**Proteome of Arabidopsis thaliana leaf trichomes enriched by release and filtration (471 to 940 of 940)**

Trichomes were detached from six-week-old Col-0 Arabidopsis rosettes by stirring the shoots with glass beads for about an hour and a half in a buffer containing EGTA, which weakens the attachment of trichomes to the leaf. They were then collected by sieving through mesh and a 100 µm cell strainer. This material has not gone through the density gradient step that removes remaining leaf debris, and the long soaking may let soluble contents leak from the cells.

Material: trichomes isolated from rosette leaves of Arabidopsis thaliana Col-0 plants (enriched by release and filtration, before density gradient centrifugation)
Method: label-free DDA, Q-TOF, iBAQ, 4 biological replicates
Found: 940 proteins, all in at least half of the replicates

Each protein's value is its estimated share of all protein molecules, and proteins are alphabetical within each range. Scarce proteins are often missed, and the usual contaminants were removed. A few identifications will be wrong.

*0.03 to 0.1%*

| Gene name | Protein |
| --- | --- |
| ACA8 | Calcium-transporting ATPase 8, plasma membrane-type |
| ACLB-1 | ATP-citrate synthase beta chain protein 1 |
| ADNT1 | Mitochondrial adenine nucleotide transporter ADNT1 |
| ASNAP2/ASNAP1 | Alpha-soluble NSF attachment protein 2 |
| At1g29880 | Glycine--tRNA ligase, mitochondrial 1 |
| At1g75040 | Pathogenesis-related protein 5 |
| At2g02050 | NADH dehydrogenase [ubiquinone] 1 beta subcomplex subunit 7 |
| At2g20360 | NADH dehydrogenase [ubiquinone] 1 alpha subcomplex subunit 9, mitochondrial |
| At2g31390/At1g06030/At1g06020 | Probable fructokinase-1 |
| At2g43590 | Endochitinase At2g43590 |
| At3g04600 | Tryptophan--tRNA ligase, cytoplasmic |
| At3g26700 | non-specific serine/threonine protein kinase |
| At4g17830 | Acetylornithine deacetylase |
| At4g35360 | At4g35360/F23E12_80 |
| At5g01750 | Protein LURP-one-related 15 |
| At5g14030 | Translocon-associated protein subunit beta |
| At5g63680 | Pyruvate kinase |
| ATHA2-1 | F17A17.37 protein |
| CCT2 | T-complex protein 1 subunit beta |
| CCT3 | T-complex protein 1 subunit gamma |
| CEQORH | Chloroplast envelope quinone oxidoreductase homolog |
| CHMP1B/CHMP1A | ESCRT-related protein CHMP1B |
| CJD1 | Protein CHLOROPLAST J-LIKE DOMAIN 1, chloroplastic |
| DIT2-1 | Dicarboxylate transporter 2.1, chloroplastic |
| F21O3.19 | 2Fe-2S ferredoxin-like superfamily protein |
| FAX3 | Protein FATTY ACID EXPORT 3, chloroplastic |
| HAT | Zinc finger BED domain-containing protein DAYSLEEPER |
| HIR1 | Hypersensitive-induced response protein 1 |
| IPP1 | Isopentenyl-diphosphate Delta-isomerase I, chloroplastic |
| IPP2 | Isopentenyl-diphosphate Delta-isomerase II, chloroplastic |
| KAB1 | Probable voltage-gated potassium channel subunit beta |
| LACS1 | Long chain acyl-CoA synthetase 1 |
| METK3 | S-adenosylmethionine synthase 3 |
| NHL39 | Late embryogenesis abundant (LEA) hydroxyproline-rich glycoprotein family |
| OEP163 | Outer envelope pore protein 16-3, chloroplastic/mitochondrial |
| OPR1 | 12-oxophytodienoate reductase 1 |
| PAF1/PAF2 | Proteasome subunit alpha type-1-A |
| PDE334 | AT4g32260/F10M6_100 |
| PGM2 | Probable 2,3-bisphosphoglycerate-independent phosphoglycerate mutase 2 |
| PME17 | Probable pectinesterase/pectinesterase inhibitor 17 |
| PMEI6 | Pectinesterase inhibitor 6 |
| PPC1 | Phosphoenolpyruvate carboxylase 1 |
| PRXIIB | Peroxiredoxin-2B |
| PRXIIE | Peroxiredoxin-2E, chloroplastic |
| PSAN | Photosystem I reaction center subunit N, chloroplastic |
| PURA | Adenylosuccinate synthetase, chloroplastic |
| PURA1 | Transcription factor Pur-alpha 1 |
| RABA4A/RABA4C | Ras-related protein RABA4a |
| RABG3E | Ras-related protein RABG3e |
| RGGC | RGG repeats nuclear RNA binding protein C |
| RPL1 | Large ribosomal subunit protein uL1c |
| RPL23A | Large ribosomal subunit protein uL14x/uL14z/uL14y |
| RPL24B/RPL24A | Large ribosomal subunit protein eL24y |
| RPL6A | Large ribosomal subunit protein eL6z |
| RPN12A | 26S proteasome non-ATPase regulatory subunit 8 homolog A |
| RPS25E/RPS25D/RPS25A | Small ribosomal subunit protein eS25w |
| SAHH2 | Adenosylhomocysteinase 2 |
| SCPL35 | Serine carboxypeptidase-like 35 |
| TMN11 | Transmembrane 9 superfamily member 11 |
| UBP12 | Ubiquitin C-terminal hydrolase 12 |
| VDAC1 | Mitochondrial outer membrane protein porin 1 |
| VLN2 | Villin-2 |
| XBCP3 | At1g09850 |
| YchF1 | Obg-like ATPase 1 |
| ZW9 | At1g58270/F19C14_8 |

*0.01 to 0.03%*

| Gene | Description |
| --- | --- |
| ABCF4 | ABC transporter F family member 4 |
| ACA11 | Putative calcium-transporting ATPase 11, plasma membrane-type |
| ACA13 | Putative calcium-transporting ATPase 13, plasma membrane-type |
| ACLA-3 | ATP-citrate synthase alpha chain protein 3 |
| ACO2 | Aconitate hydratase 2, mitochondrial |
| ACO3 | Aconitate hydratase 3, mitochondrial |
| ADK2 | Adenylate kinase 3 |
| AGAL3 | Alpha-galactosidase 3 |
| ALBA1 | Alba DNA/RNA-binding protein |
| ALDH10A8 | Aminoaldehyde dehydrogenase ALDH10A8, chloroplastic |
| ALDH5F1 | Succinate-semialdehyde dehydrogenase, mitochondrial |
| ALPHAC-AD/ALPHA-ADR | AP-2 complex subunit alpha-2 |
| AMT2 | Ammonium transporter 2 |
| AP2M | AP-2 complex subunit mu |
| APF2 | Aspartyl protease family protein 2 |
| At1g01800 | AT1G01800 protein |
| At1g07750 | At1g07750/F24B9_13 |
| At1g30230 | Elongation factor 1-delta 1 |
| At1g52360 | Coatomer subunit beta'-2 |
| At1g53240 | Malate dehydrogenase 1, mitochondrial |
| At1g54690/At1g08880 | Probable histone H2AXb |
| At1g55890 | Small ribosomal subunit protein mS78 (rPPR3a) |
| At1g56190 | Phosphoglycerate kinase 2, chloroplastic |
| At1g62020 | Coatomer subunit alpha-1 |
| At1g67360 | REF/SRPP-like protein At1g67360 |
| At1g70550 | NEP-interacting protein, putative (DUF239) |
| At1g75220 | Sugar transporter ERD6-like 6 |
| At1g78830 | EP1-like glycoprotein 2 |
| At1g78850/At1g78860 | EP1-like glycoprotein 3 |
| At2g03510 | Expressed protein |
| At2g04520 | Eukaryotic translation initiation factor 4C |
| At2g15320 | Leucine-rich repeat (LRR) family protein |
| At2g21390 | Coatomer subunit alpha-2 |
| At2g40290 | Eukaryotic translation initiation factor 2 subunit alpha homolog |
| At3g04830 | ER membrane protein complex subunit 2 |
| At3g07010 | Probable pectate lyase 8 |
| At3g11710 | Lysine--tRNA ligase, cytoplasmic |
| At3g13860 | Chaperonin CPN60-like 2, mitochondrial |
| At3g14920 | Peptide-N4-(N-acetyl-beta-glucosaminyl)asparagine amidase A protein |
| At3g17020 | AT3g17020/K14A17_14 |
| At3g23300 | Probable methyltransferase PMT1 |
| At3g26720 | Alpha-mannosidase At3g26720 |
| At3g58610 | Ketol-acid reductoisomerase, chloroplastic |
| At3g61260 | Uncharacterized protein At3g61260 |
| At4g26910 | Dihydrolipoyllysine-residue succinyltransferase component of 2-oxoglutarate dehydrogenase complex 2, mitochondrial |
| At4g29680 | Alkaline-phosphatase-like family protein |
| At5g06290 | 2-Cys peroxiredoxin BAS1-like, chloroplastic |
| At5g07340 | Calnexin homolog 2 |
| At5g07830 | Heparanase-like protein 1 |
| At5g13850 | Nascent polypeptide-associated complex subunit alpha-like protein 3 |
| At5g15910 | NAD(P)-binding Rossmann-fold superfamily protein |
| At5g17530 | phosphoglucomutase (alpha-D-glucose-1,6-bisphosphate-dependent) |
| At5g27470 | Serine--tRNA ligase, cytoplasmic |
| At5g36230 | ARM repeat superfamily protein |
| At5g39410 | Probable mitochondrial saccharopine dehydrogenase-like oxidoreductase At5g39410 |
| At5g53330 | Proline-rich cell wall protein-like |
| At5g58330 | Malate dehydrogenase [NADP], chloroplastic |
| At5g59870 | Probable histone H2A.7 |
| ATS3B | Embryo-specific protein ATS3B |
| AVPL1 | Pyrophosphate-energized membrane proton pump 2 |
| AXR4 | Protein AUXIN RESPONSE 4 |
| BCCP1 | Biotin carboxyl carrier protein of acetyl-CoA carboxylase 1, chloroplastic |
| BGAL6 | Beta-galactosidase 6 |
| BGAL8 | Beta-galactosidase 8 |
| BGLC1 | Glycosyl hydrolase family protein |
| BLP1 | Is a member of the PF|00364 Biotin-requiring enzymes family |
| BOR5/BOR4 | Putative boron transporter 5 |
| CALS9 | Callose synthase 9 |
| CARB | Carbamoyl phosphate synthase arginine-specific large chain, chloroplastic |
| CAS | Calcium sensing receptor, chloroplastic |
| CCT5 | T-complex protein 1 subunit epsilon |
| CCT6A/CCT6B | T-complex protein 1 subunit zeta 1 |
| CCT8 | T-complex protein 1 subunit theta |
| CDKA-1 | Cyclin-dependent kinase A-1 |
| CHI1 | Chalcone--flavanone isomerase 1 |
| CML27 | Probable calcium-binding protein CML27 |
| CPN20 | 20 kDa chaperonin, chloroplastic |
| CPN60 | Chaperonin CPN60, mitochondrial |
| CPN60B1/CPN60B2 | Chaperonin 60 subunit beta 1, chloroplastic |
| CRK10/CRK15/CRK34 | Cysteine-rich receptor-like protein kinase 10 |
| CSP41B | Chloroplast stem-loop binding protein of 41 kDa b, chloroplastic |
| CTL1 | Chitinase-like protein 1 |
| CuAOalpha2 | Amine oxidase [copper-containing] alpha 2, peroxisomal |
| CYP20-3 | Peptidyl-prolyl cis-trans isomerase CYP20-3, chloroplastic |
| CYP706A1 | Cytochrome P450, family 706, subfamily A, polypeptide 1 |
| CYP73A5 | Trans-cinnamate 4-monooxygenase |
| CYTB5-D | Cytochrome B5 isoform D |
| CYTB5-E | Cytochrome b5 isoform E |
| DRP2A | Dynamin-2A |
| DRP2B | Dynamin-2B |
| ECA1/ECA4 | Calcium-transporting ATPase 1, endoplasmic reticulum-type |
| EIF2B | Eukaryotic translation initiation factor 2 subunit beta |
| ETFB | Electron transfer flavoprotein subunit beta, mitochondrial |
| EXL2 | Protein EXORDIUM-like 2 |
| EXL5 | Protein EXORDIUM-like 5 |
| EXO70A1 | Exocyst complex component EXO70A1 |
| F14P3.15 | Eukaryotic translation initiation factor 3 subunit M |
| F15H11.2 | At1g70770 |
| F21O3.3 | glucan endo-1,3-beta-D-glucosidase |
| F6D8.18 | Signal peptidase I |
| F9D16.290 | Pectin lyase-like superfamily protein |
| FCLY | Farnesylcysteine lyase |
| FER1 | Ferritin-1, chloroplastic |
| FER4 | Ferritin-4, chloroplastic |
| FKBP62 | Peptidyl-prolyl cis-trans isomerase FKBP62 |
| FLA16 | Fasciclin-like arabinogalactan protein 16 |
| FOLD2 | Bifunctional protein FolD 2 |
| FOX2/FOX3/FOX5 | Berberine bridge enzyme-like 4 |
| FQR1 | NAD(P)H dehydrogenase (quinone) FQR1 |
| G6PD5 | Glucose-6-phosphate 1-dehydrogenase 5, cytoplasmic |
| GAMMACA3 | Gamma carbonic anhydrase 3, mitochondrial |
| GAPA1 | Glyceraldehyde-3-phosphate dehydrogenase GAPA1, chloroplastic |
| GAPA2 | Glyceraldehyde-3-phosphate dehydrogenase GAPA2, chloroplastic |
| GAPCP1/GAPCP2 | Glyceraldehyde-3-phosphate dehydrogenase GAPCP1, chloroplastic |
| GAUT8 | Galacturonosyltransferase 8 |
| GDPDL3 | Glycerophosphodiester phosphodiesterase GDPDL3 |
| GER3 | Germin-like protein subfamily 3 member 3 |
| GET3A | ATPase GET3A |
| GET3B | ATPase GET3B |
| GGP1 | Gamma-glutamyl peptidase 1 |
| GID8 | Protein GID8 homolog |
| GLB1 | Nitrogen regulatory protein P-II homolog |
| GPX6 | Probable phospholipid hydroperoxide glutathione peroxidase 6, mitochondrial |
| GRF1 | 14-3-3-like protein GF14 chi |
| HACL | 2-hydroxyacyl-CoA lyase |
| HEXO1 | Beta-hexosaminidase 1 |
| HSP70-17 | Heat shock 70 kDa protein 17 |
| HSP90-5 | Heat shock protein 90-5, chloroplastic |
| IAR4 | Pyruvate dehydrogenase E1 component subunit alpha-2, mitochondrial |
| IBI1 | Aspartate--tRNA ligase 2, cytoplasmic |
| IDH6 | Isocitrate dehydrogenase [NAD] catalytic subunit 6, mitochondrial |
| IMPA1 | Importin subunit alpha-1 |
| KRATOS | Transmembrane protein |
| LAP1 | Leucine aminopeptidase 1 |
| LOX2 | Lipoxygenase 2, chloroplastic |
| LPD1 | Dihydrolipoyl dehydrogenase 1, mitochondrial |
| LPD2 | Dihydrolipoyl dehydrogenase 2, mitochondrial |
| LTA3 | Dihydrolipoyllysine-residue acetyltransferase component 1 of pyruvate dehydrogenase complex, mitochondrial |
| MES17 | Methylesterase 17 |
| Mge2 | GrpE protein homolog 2, mitochondrial |
| MIC60 | MICOS complex subunit MIC60, mitochondrial |
| MIRO1 | Mitochondrial Rho GTPase 1 |
| MMT1 | Methionine S-methyltransferase |
| MOD1 | Enoyl-[acyl-carrier-protein] reductase [NADH], chloroplastic |
| MPA24.10 | 2-oxoglutarate dehydrogenase, mitochondrial |
| MSI4 | WD-40 repeat-containing protein MSI4 |
| MTHFR2 | Methylenetetrahydrofolate reductase (NADH) 2 |
| MTX1 | Mitochondrial outer membrane import complex protein METAXIN |
| NAGK | Acetylglutamate kinase, chloroplastic |
| NAIP2 | At1g16520 |
| NAT6 | Nucleobase-ascorbate transporter 6 |
| NCER2 | Neutral ceramidase 2 |
| NIT1 | Nitrilase 1 |
| NIT3 | Nitrilase 3 |
| NOP56 | Nucleolar protein 56 |
| NTF2 | Nuclear transport factor 2 |
| ORP3C | Oxysterol-binding protein-related protein 3C |
| OST1B | Dolichyl-diphosphooligosaccharide--protein glycosyltransferase subunit 1B |
| P4H2 | Prolyl 4-hydroxylase 2 |
| PAC1 | Proteasome subunit alpha type-4-A |
| PAE11 | Pectin acetylesterase 11 |
| PAE7 | Pectin acetylesterase 7 |
| PAP1 | Probable plastid-lipid-associated protein 1, chloroplastic |
| PAP3 | Probable plastid-lipid-associated protein 3, chloroplastic |
| PATL2 | Patellin-2 |
| PATL4 | Patellin-4 |
| PDIL1-3 | Protein disulfide isomerase-like 1-3 |
| PER12 | Peroxidase 12 |
| PER17 | Peroxidase 17 |
| PER71 | Peroxidase 71 |
| PFK5 | ATP-dependent 6-phosphofructokinase 5, chloroplastic |
| PGK1 | Phosphoglycerate kinase 1, chloroplastic |
| PGM1 | 2,3-bisphosphoglycerate-independent phosphoglycerate mutase 1 |
| PICC | Early endosome antigen |
| PLC1 | Phosphoinositide phospholipase C 1 |
| PMM | Phosphomannomutase |
| PPI1 | Proton pump-interactor 1 |
| PREP1 | Presequence protease 1, chloroplastic/mitochondrial |
| PRF1 | Profilin-1 |
| PRS5 | Ribose-phosphate pyrophosphokinase 5, chloroplastic |
| PSAT1/PSAT2 | Phosphoserine aminotransferase 1, chloroplastic |
| PSL5 | Probable glucan 1,3-alpha-glucosidase |
| PVA12 | Vesicle-associated protein 1-2 |
| PVA21 | Vesicle-associated protein 2-1 |
| RABA1A | Ras-related protein RABA1a |
| RABB1B | Ras-related protein RABB1b |
| RABG3A/RABG2 | Ras-related protein RABG3a |
| RACK1A | Small ribosomal subunit protein RACK1z |
| RER4 | Protein RETICULATA-RELATED 4, chloroplastic |
| RHD3 | Protein ROOT HAIR DEFECTIVE 3 |
| RIDA | Reactive Intermediate Deaminase A, chloroplastic |
| RPL17B/RPL17A | Large ribosomal subunit protein uL22y |
| RPL4A | Large ribosomal subunit protein uL4z |
| RPN3A | 26S proteasome non-ATPase regulatory subunit 3 homolog A |
| RPP2B | Large ribosomal subunit protein P2y |
| RPS3AA | Small ribosomal subunit protein eS1z |
| RPS7A | Small ribosomal subunit protein eS7z |
| RPT1A | 26S proteasome regulatory subunit 7 homolog A |
| RPT2A/RPT2B | 26S proteasome regulatory subunit 4 homolog A |
| SAHH1 | Adenosylhomocysteinase 1 |
| SAM1 | S-adenosylmethionine synthase 1 |
| SBT1.3 | Subtilisin-like protease SBT1.3 |
| SCAMP3/SCAMP5 | Secretory carrier-associated membrane protein 3 |
| SCPL25 | Serine carboxypeptidase-like 25 |
| SDP6 | Glycerol-3-phosphate dehydrogenase SDP6, mitochondrial |
| SEC10a/SEC10b | Exocyst complex component SEC10a |
| SEC6 | Exocyst complex component SEC6 |
| SELO | Selenoprotein O |
| SHM3 | Serine hydroxymethyltransferase 3, chloroplastic |
| SSL3 | Protein STRICTOSIDINE SYNTHASE-LIKE 3 |
| T12C14_60 | Carbohydrate-binding-like fold |
| TBL41 | Protein trichome birefringence-like 41 |
| TGG2 | Myrosinase 2 |
| THF1 | Protein THYLAKOID FORMATION 1, chloroplastic |
| THFS | Formate--tetrahydrofolate ligase |
| TIC110 | Protein TIC110, chloroplastic |
| TIF3E1 | Eukaryotic translation initiation factor 3 subunit E |
| TIF3F1 | Eukaryotic translation initiation factor 3 subunit F |
| TIF3K1 | Eukaryotic translation initiation factor 3 subunit K |
| TIM | Triosephosphate isomerase, chloroplastic |
| TL29 | Thylakoid lumenal 29 kDa protein, chloroplastic |
| TLL1 | Triacylglycerol lipase-like 1 |
| TOM20-2 | Mitochondrial import receptor subunit TOM20-2 |
| TOM2AH2 | Tetraspanin-18 |
| TOM9-2 | Mitochondrial import receptor subunit TOM9-2 |
| TPP2 | Tripeptidyl-peptidase 2 |
| TUBA1 | Tubulin alpha-1 chain |
| TUBA3/TUBA5 | Tubulin alpha-3 chain |
| TUBB4 | Tubulin beta-4 chain |
| TUBB5 | Tubulin beta-5 chain |
| UAH | Ureidoglycolate hydrolase |
| UBA1 | Ubiquitin-activating enzyme E1 1 |
| UGD2 | UDP-glucose 6-dehydrogenase 2 |
| UGD3 | UDP-glucose 6-dehydrogenase 3 |
| UGT79B2 | UDP-glycosyltransferase 79B2 |
| UVR8 | Ultraviolet-B receptor UVR8 |
| UXS3 | UDP-glucuronic acid decarboxylase 3 |
| VDAC4 | Mitochondrial outer membrane protein porin 4 |
| VHA-B2 | V-type proton ATPase subunit B2 |
| VPS32.1 | Vacuolar protein sorting-associated protein 32 homolog 1 |
| VSP3 | Acid phosphatase-like protein |
| ZDS1 | Zeta-carotene desaturase, chloroplastic/chromoplastic |

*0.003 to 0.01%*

| Gene | Protein |
| --- | --- |
| ACA1 | Calcium-transporting ATPase 1 |
| accD | Acetyl-coenzyme A carboxylase carboxyl transferase subunit beta, chloroplastic |
| AIM1 | Peroxisomal fatty acid beta-oxidation multifunctional protein AIM1 |
| ALATS | Alanine--tRNA ligase |
| ALDH11A3 | NADP-dependent glyceraldehyde-3-phosphate dehydrogenase |
| ALDH3F1 | Aldehyde dehydrogenase family 3 member F1 |
| AOC1 | Allene oxide cyclase 1, chloroplastic |
| ARGAH1 | Arginase 1, mitochondrial |
| ASP1 | Aspartate aminotransferase, mitochondrial |
| At1g14810 | aspartate-semialdehyde dehydrogenase |
| At1g16860 | Uncharacterized membrane protein At1g16860 |
| At1g57720 | Probable elongation factor 1-gamma 2 |
| At1g75680 | Endoglucanase 10 |
| At1g79990 | Coatomer subunit beta'-1 |
| At2g12400 | Plasma membrane fusion protein |
| At2g25970 | F17H15.1/F17H15.1 |
| At2g36580 | Pyruvate kinase |
| At2g40660 | Nucleic acid-binding, OB-fold-like protein |
| At3g02420 | AT3g02420/F16B3_5 |
| At3g13410 | 2-C-methyl-D-erythritol 4-phosphate cytidylyltransferase |
| At3g15980 | Coatomer subunit beta'-3 |
| At3g24170 | Glutathione reductase, cytosolic |
| At3g57890 | TBCC domain-containing protein 1 |
| At3g58140 | Phenylalanine--tRNA ligase, chloroplastic/mitochondrial |
| At4g13780 | Methionine--tRNA ligase, cytoplasmic |
| At4g24830 | Argininosuccinate synthase, chloroplastic |
| At4g31480/At4g31490 | Coatomer subunit beta-1 |
| At4g32285/At2g25430 | Probable clathrin assembly protein At4g32285 |
| At4g34150 | At4g34150 |
| At5g53850 | Probable bifunctional methylthioribulose-1-phosphate dehydratase/enolase-phosphatase E1 |
| ATNPC1-2 | Patched family protein |
| BCA2 | Beta carbonic anhydrase 2, chloroplastic |
| BFRUCT3 | Acid beta-fructofuranosidase 3, vacuolar |
| BIG | Auxin transport protein BIG |
| BIP1 | Heat shock 70 kDa protein BIP1 |
| BLP3 | AT3g56130/F18O21_90 |
| BSK1 | Serine/threonine-protein kinase BSK1 |
| CAC3 | Acetyl-coenzyme A carboxylase carboxyl transferase subunit alpha, chloroplastic |
| CBF5 | H/ACA ribonucleoprotein complex subunit 4 |
| CCT4 | T-complex protein 1 subunit delta |
| CGR2 | Probable pectin methylesterase CGR2 |
| CIP1 | COP1-interactive protein 1 |
| CLPB3 | Chaperone protein ClpB3, chloroplastic |
| CLPP3 | ATP-dependent Clp protease proteolytic subunit 3, chloroplastic |
| CLPP5 | ATP-dependent Clp protease proteolytic subunit 5, chloroplastic |
| CPK21/CPK15 | Calcium-dependent protein kinase 21 |
| CSY3 | Citrate synthase 3, peroxisomal |
| CWINV1 | Beta-fructofuranosidase, insoluble isoenzyme CWINV1 |
| CYP71B5 | Cytochrome P450 71B5 |
| CYP74A | Allene oxide synthase, chloroplastic |
| DRG3 | Developmentally-regulated G-protein 3 |
| EXO70D2 | Exocyst subunit Exo70 family protein |
| F15G16.210 | Eukaryotic aspartyl protease family protein |
| F18E5.200 | AT4g21580/F18E5_200 |
| F5K20_250 | Aldehyde oxidase GLOX |
| FBA1 | Fructose-bisphosphate aldolase 1, chloroplastic |
| FTIP3/FTIP4/MCTP7 | FT-interacting protein 3 |
| GAE6 | UDP-glucuronate 4-epimerase 6 |
| GAL1 | Galactokinase |
| GDPDL4 | Glycerophosphodiester phosphodiesterase GDPDL4 |
| GLDH | L-galactono-1,4-lactone dehydrogenase, mitochondrial |
| GLN1-3 | Glutamine synthetase cytosolic isozyme 1-3 |
| GLPK | Glycerol kinase |
| GLYK | D-glycerate 3-kinase, chloroplastic |
| GRF3 | 14-3-3-like protein GF14 psi |
| GSH1 | Glutamate--cysteine ligase, chloroplastic |
| GSTL3 | Glutathione S-transferase L3 |
| HEME2 | Uroporphyrinogen decarboxylase 2, chloroplastic |
| HEXO3 | Beta-hexosaminidase 3 |
| HOL1 | Thiocyanate methyltransferase 1 |
| HON4 | At3g18035 |
| HSP70-1 | Heat shock 70 kDa protein 1 |
| HXK1 | Hexokinase-1 |
| ISTL6 | Regulator of Vps4 activity in the MVB pathway protein |
| JAL34 | Jacalin-related lectin 34 |
| KJC1 | ADP-glucose pyrophosphorylase family protein |
| LACS6 | Long chain acyl-CoA synthetase 6, peroxisomal |
| LACS8 | Long chain acyl-CoA synthetase 8 |
| LON1 | Lon protease homolog 1, mitochondrial |
| LYSA2/LYSA1 | Diaminopimelate decarboxylase 2, chloroplastic |
| MDAR4 | Monodehydroascorbate reductase 4, peroxisomal |
| MIK2 | MDIS1-interacting receptor like kinase 2 |
| MPK4/MPK11/MPK12 | Mitogen-activated protein kinase 4 |
| MPPalpha2 | Probable mitochondrial-processing peptidase subunit alpha-2, chloroplastic/mitochondrial |
| MSBP2 | Membrane steroid-binding protein 2 |
| MUR3 | Xyloglucan galactosyltransferase MUR3 |
| ND1 | NADH-ubiquinone oxidoreductase chain 1 |
| NIR1 | Ferredoxin--nitrite reductase, chloroplastic |
| NOP5-2 | Probable nucleolar protein 5-2 |
| NUDT7 | Nudix hydrolase 7 |
| PAB4 | Polyadenylate-binding protein 4 |
| PBG1 | Proteasome subunit beta type-4 |
| PDC2 | Pyruvate decarboxylase 2 |
| PDS5A | Sister chromatid cohesion protein PDS5 homolog A |
| PDS5C | Sister chromatid cohesion protein PDS5 homolog C |
| PECT1 | Ethanolamine-phosphate cytidylyltransferase |
| PFK7/PFK3 | ATP-dependent 6-phosphofructokinase 7 |
| PGD3 | 6-phosphogluconate dehydrogenase, decarboxylating 3, chloroplastic |
| PHB2 | Prohibitin-2, mitochondrial |
| PP2AA1 | Serine/threonine-protein phosphatase 2A 65 kDa regulatory subunit A alpha isoform |
| PP2AA2 | Serine/threonine-protein phosphatase 2A 65 kDa regulatory subunit A beta isoform |
| PPD4 | PsbP domain-containing protein 4, chloroplastic |
| PRP19B/PRP19A | Pre-mRNA-processing factor 19 homolog 2 |
| PYD2 | Dihydropyrimidinase |
| RABE1A | Ras-related protein RABE1a |
| RIN1 | RuvB-like protein 1 |
| RPP13L4 | Disease resistance RPP13-like protein 4 |
| RPT5A/RPT5B | 26S proteasome regulatory subunit 6A homolog A |
| SAP2 | Eukaryotic aspartyl protease family protein |
| SBT1.4 | Subtilisin-like protease SBT1.4 |
| SKS4 | At4g22010 |
| SSL11 | Protein STRICTOSIDINE SYNTHASE-LIKE 11 |
| STL2P | SEC12-like protein 2 |
| STR1 | Thiosulfate/3-mercaptopyruvate sulfurtransferase 1, mitochondrial |
| SUR1 | S-alkyl-thiohydroximate lyase SUR1 |
| SUS1 | Sucrose synthase 1 |
| T11I11.160 | AT4g34920/F11I11_160 |
| TIF3A1 | Eukaryotic translation initiation factor 3 subunit A |
| TIF3C1 | Eukaryotic translation initiation factor 3 subunit C |
| TKL-2 | Transketolase-2, chloroplastic |
| TMN9 | Transmembrane 9 superfamily member 9 |
| TOPTELOMERE.1 | Retinal-binding protein |
| TPK1/TPK2 | Thiamine pyrophosphokinase 1 |
| U2A' | U2 small nuclear ribonucleoprotein A' |
| UGGT | UDP-glucose:glycoprotein glucosyltransferase |
| VAC14 | Protein VAC14 homolog |
| VCS | Enhancer of mRNA-decapping protein 4 |
| VHA-a1 | V-type proton ATPase subunit a1 |
| VSR4/VSR3 | Vacuolar-sorting receptor 4 |
| WPP2 | WPP domain-containing protein 2 |
| XI-I | Myosin-15 |

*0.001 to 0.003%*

| Gene name | Protein name |
| --- | --- |
| At1g09620 | Leucine--tRNA ligase, cytoplasmic |
| At1g20970 | Calponin-like domain protein |
| At1g21680 | DPP6 N-terminal domain-like protein |
| At1g48090 | Calcium-dependent lipid-binding family protein |
| At1g54220 | Dihydrolipoyllysine-residue acetyltransferase component 3 of pyruvate dehydrogenase complex, mitochondrial |
| At3g02760 | Histidine--tRNA ligase, cytoplasmic |
| At5g11560 | ER membrane protein complex subunit 1 |
| At5g12950 | Proline-tRNA ligase (DUF1680) |
| At5g13980 | Probable alpha-mannosidase At5g13980 |
| CLPC1 | Chaperone protein ClpC1, chloroplastic |
| CRT2 | Calreticulin-2 |
| FER/At5g24010/At5g59700/… | Receptor-like protein kinase FERONIA |
| GAUT1 | Polygalacturonate 4-alpha-galacturonosyltransferase |
| GLU2 | Ferredoxin-dependent glutamate synthase 2, chloroplastic |
| GRV2 | DnaJ homolog subfamily C GRV2 |
| MAJ23.90 | AT5g10730/MAJ23_90 |
| MOT2 | Molybdate transporter 2 |
| MRF3 | MA3 DOMAIN-CONTAINING TRANSLATION REGULATORY FACTOR 3 |
| MSR2 | Protein MANNAN SYNTHESIS-RELATED 2 |
| NERD1 | FG-GAP repeat-containing protein |
| POT3 | Potassium transporter 3 |
| PPC2 | Phosphoenolpyruvate carboxylase 2 |
| RPN1A | 26S proteasome non-ATPase regulatory subunit 2 homolog A |
| SEC15B | Exocyst complex component SEC15B |
| SEC3A/SEC3B | Exocyst complex component SEC3A |
| TPR4/TPR1/TPL | Topless-related protein 4 |
| TWD40-1 | Transducin/WD40 repeat-like superfamily protein |
| TWN2 | Valine--tRNA ligase, mitochondrial 1 |
| VHA-d1 | V-type proton ATPase subunit d1 |

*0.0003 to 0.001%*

| Gene | Description |
| --- | --- |
| TWD40-2 | Transducin/WD40 repeat-like superfamily protein |
| UPL2/UPL1 | E3 ubiquitin-protein ligase UPL2 |

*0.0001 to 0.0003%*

| Symbol | Protein name |
| --- | --- |
| ILA | Protein ILITYHIA |